VILL (Villin-like protein) in Homo sapiens

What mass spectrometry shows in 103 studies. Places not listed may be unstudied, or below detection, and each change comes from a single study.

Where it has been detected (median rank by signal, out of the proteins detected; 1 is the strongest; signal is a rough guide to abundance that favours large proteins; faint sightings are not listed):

• thyroid  rank 130 of 2200 (1 study)
• enteroids  rank 360 of 6300 (1 study)
• intestinal epithelial cell monolayers  rank 500 of 5500 (1 study)
• intestinal organoid monolayers (Homo sapiens with microbial community)  rank 620 of 6300 (1 study)
• nasal secretions  rank 300 of 1400 (1 study)
• pancreatic stroma  rank 380 of 2000 (1 study)
• nasal epithelium ALI culture  rank 600 of 4300 (1 study)
• colon goblet cells  rank 790 of 6800 (1 study)
• nasal epithelium ALI culture (Homo sapiens with Severe acute respiratory syndrome coronavirus 2)  rank 720 of 4300 (1 study)
• pancreatic tumor epithelium  rank 750 of 3200 (1 study)
• HPAC cells  rank 1100 of 6100 (1 study)
• exocrine pancreas parenchyma  rank 710 of 2500 (1 study)
• colon organoids  rank 840 of 3300 (3 studies, 530 to 1400)
• jejunal enteroids  rank 1300 of 6700 (1 study)
• urine  rank 600 of 1300 (2 studies, 510 to 700)
• sputum  rank 910 of 2600 (1 study)
• colorectal cancer organoids  rank 1400 of 6200 (3 studies, 1400 to 1800)
• air-liquid interface bronchial epithelial cultures (Homo sapiens with Rhinovirus C)  rank 850 of 1900 (1 study)
• patient-derived tumoroids  rank 1600 of 6600 (1 study)
• HPAF-II cells  rank 1200 of 3800 (2 studies, 920 to 1500)
• jejunal enterocytes  rank 1600 of 6200 (1 study)
• ileum  rank 1200 of 3500 (1 study)
• colon mucosa  rank 1300 of 3700 (4 studies, 1200 to 1400)
• pancreatic tumor  rank 1900 of 8200 (2 studies, 1700 to 2200)
• lung tumor  rank 1800 of 6800 (2 studies, 1700 to 1900)
• ileal surface epithelium  rank 710 of 1100 (1 study)
• transplanted colon organoids  rank 1500 of 4700 (1 study)
• high-grade glioma  rank 1100 of 2300 (1 study)
• intestine  rank 1100 of 2400 (2 studies, 690 to 1500)
• jejunal mucosa  rank 1800 of 6400 (1 study)
• colon  rank 1500 of 4400 (6 studies, 720 to 2800)
• skeletal muscle  rank 1600 of 5100 (1 study)
• Capan-2 cells  rank 1600 of 4900 (1 study)
• OE19 cells  rank 1300 of 3200 (1 study)
• SW1463 cells  rank 2300 of 8600 (1 study)
• honeycomb cyst airway  rank 1500 of 3500 (1 study)
• colorectal tumor  rank 1800 of 4700 (4 studies, 720 to 2500)
• urinary bladder  rank 1800 of 4600 (1 study)
• esophagus  rank 2100 of 5800 (3 studies, 2000 to 2200)
• bile duct  rank 1900 of 4600 (1 study)
• alveolar type 2 epithelial cells  rank 1500 of 2600 (1 study)
• Calu-3 cells (Homo sapiens with Severe acute respiratory syndrome coronavirus 2)  rank 2500 of 7400 (4 studies, 900 to 3800)
• bronchial epithelial cells  rank 1900 of 4600 (2 studies, 790 to 3100)
• amnion  rank 1400 of 2100 (1 study)
• rectal cancer  rank 2000 of 4000 (1 study)
• colorectal adenoma  rank 2300 of 5200 (2 studies, 2100 to 2500)
• DLD-1 cells  rank 2000 of 3800 (3 studies, 1400 to 4600)
• metastatic pancreatic ductal adenocarcinoma tumor  rank 2700 of 7000 (1 study)
• pancreas  rank 2600 of 6300 (2 studies, 960 to 4300)
• tear fluid  rank 2000 of 3200 (2 studies, 1800 to 2200)
• bronchoalveolar lavage fluid  rank 2500 of 4600 (1 study)
• SNU-C5 cells (Homo sapiens with Escherichia coli)  rank 3500 of 9100 (1 study)
• urothelial cells (Homo sapiens with BK polyomavirus)  rank 3200 of 7500 (1 study)
• SNU-C5 cells  rank 3400 of 8000 (1 study)
• Calu-3 cells  rank 3300 of 7400 (2 studies, 3000 to 3700)
• cartilage chondrocytes  rank 2100 of 3100 (1 study)
• urothelial cells  rank 3400 of 7500 (1 study)
• bronchial epithelial cells (Homo sapiens with Severe acute respiratory syndrome coronavirus 2)  rank 2800 of 5400 (1 study)
• KM12 cells  rank 3200 of 6700 (1 study)
• bronchial epithelial cells (Homo sapiens with Severe acute respiratory syndrome-related coronavirus)  rank 2900 of 5400 (1 study)
• SW1990 cells  rank 3400 of 7000 (1 study)
• pancreatic duct-like organoids  rank 2900 of 5200 (2 studies, 2900 to 3000)
• KM12SM cells  rank 3400 of 6700 (1 study)
• sperm  rank 3600 of 6800 (2 studies, 2900 to 4300)
• KM12C cells  rank 3600 of 6800 (1 study)
• Huh7 cells  rank 4600 of 11000 (1 study)
• HPNE cells  rank 3100 of 4900 (1 study)
• Caco-2 cells (Homo sapiens with Severe acute respiratory syndrome coronavirus 2)  rank 3500 of 6300 (2 studies, 3100 to 4000)
• liver  rank 3300 of 5100 (2 studies, 3300 to 3400)
• Caco-2 cells  rank 4100 of 7400 (1 study)
• organotypic epidermis  rank 4100 of 6700 (1 study)
• LS180 cells  rank 5200 of 11000 (1 study)
• liver metastasis  rank 4300 of 7000 (1 study)
• gastric cancer cell lines  rank 4500 of 7500 (1 study)
• pancreatic cancer cells  rank 4100 of 6300 (1 study)
• lung  rank 4400 of 6900 (2 studies, 1700 to 7100)
• MDA-MB-468 cells  rank 5900 of 11000 (1 study)
• SW480 cells  rank 4800 of 6900 (1 study)
• MIA PaCa-2 cells  rank 5500 of 8600 (1 study)
• 1321N1 cells  rank 7400 of 11000 (1 study)

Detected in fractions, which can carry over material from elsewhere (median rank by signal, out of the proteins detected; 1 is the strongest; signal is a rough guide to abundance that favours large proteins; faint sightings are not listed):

• nasal epithelial cells, mucus  rank 280 of 4000 (1 study)
• bronchial epithelial cells, mucus  rank 300 of 4000 (1 study)
• amniotic fluid, extracellular vesicles  rank 960 of 3400 (1 study)

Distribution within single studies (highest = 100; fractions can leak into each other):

• stomach cancer cell lines 100, large intestine cancer cell lines 80, pancreas cancer cell lines 80, autonomic ganglia cancer cell lines 58, down to soft tissue cancer cell lines 14
• HCC1937 cells 100, HCC70 cells 91, HCC1954 cells 35, HCC1187 cells 32, down to LCC2 cells 18
• SUM185PE cells 100, HCC1937 cells 65, MDA-MB-468 cells 64, HCC2157 cells 59, down to MDA-MB-453 cells 39
• HPAC cells 100, SW1990 cells 17, Panc 10.05 cells 7, AsPC-1 cells 1

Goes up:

• human A431 epidermoid carcinoma cells | gefitinib (48 h) vs untreated, both with control siRNA | 1.4-fold (n=3)
• human A431 epidermoid carcinoma cells | gefitinib (48 h) vs untreated, both with BCL6 siRNA | 1.3-fold (n=3)
• chondrocytes freshly isolated from knee cartilage of people with osteoarthritis | high-grade (degraded) vs low-grade (intact) cartilage from the same patients | 1.3-fold (n=68)
• differentiated epithelial cells of human colon organoids grown in vitro vs stem cells of human colon organoids grown in vitro | differentiated cells vs stem cells | 1.8-fold (n=3)
• goblet cells of human colon organoids grown in vitro vs stem cells of human colon organoids grown in vitro | goblet cells vs stem cells | 1.7-fold (n=3)
• human colorectal cancer patient-derived organoid cells | IKKα knockout vs wild type | 2.1-fold (n=3)
• microdissected parenchymal regions of pancreas from pancreatic ductal adenocarcinoma patients | neoplastic parenchyma vs histologically healthy acinar parenchyma | 7.3-fold (n=9)
• formalin-fixed paraffin-embedded pancreas tissue from people | pancreatic ductal adenocarcinoma vs normal | quantified only in ductal adenocarcinoma (n=9)
• pancreatic cells differentiated in vitro from human embryonic stem cell line HUES8 | day 59 duct-like organoids vs day 13 pancreatic progenitors | 8.6-fold (n=3)
• human PaTu-8902 pancreatic cancer cells | 5 uM brequinar (24 h) vs DMSO | 1.5-fold (n=3)
• human SW1222 colorectal cancer cells | hypoxia vs normoxia, both at pH 7.4 | 1.6-fold (n=3)
• human SW1222 colorectal cancer cells | hypoxia vs normoxia, both at pH 6.4 | 2.3-fold (n=3)
• human SW1222 colorectal cancer cells | acidic pH 6.4 vs pH 7.4, both in hypoxia | 1.9-fold (n=3)

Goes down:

• extracellular vesicles isolated from human amniotic fluid | term vs second trimester gestation | 1.9-fold (n=6)
• colon tissue from colorectal cancer patients | colorectal cancer tumor vs adjacent normal tissue | 1.6-fold (n=45)
• colorectal cancer patient-derived organoid cells expanded in culture | interferon gamma (600 ng/ml, 48 h) vs DMSO vehicle control | 1.8-fold (n=3)
• colorectal adenocarcinoma tissue of colorectal cancer patients vs colonic mucosa of colorectal cancer patients | colorectal adenocarcinoma vs matched benign colonic mucosa | 2.2-fold (n=15)
• human NCI-H1944 lung adenocarcinoma cells | IFN-γ (48 h) vs no IFN-γ, both with negative control siRNA | 1.5-fold (n=3)
• human NCI-H1944 lung adenocarcinoma cells | IFN-γ (48 h) vs no IFN-γ, both with PTP4A1 siRNA | 1.4-fold (n=3)

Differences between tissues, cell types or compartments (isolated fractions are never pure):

• Homo sapiens | ductal organoids vs exocrine tissue | 4.2-fold higher (n=2)